# Daphnia magna APZ42_024009 – Transcription initiation factor TFIID 150 kDa subunit

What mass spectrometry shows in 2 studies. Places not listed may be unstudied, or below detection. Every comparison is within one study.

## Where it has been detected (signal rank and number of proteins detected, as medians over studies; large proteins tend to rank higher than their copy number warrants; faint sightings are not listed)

gut [no. 2000 of 5000 (1 study)]
whole organism [no. 1600 of 2300 (1 study)]
whole body [no. 2200 of 4400 (1 study)]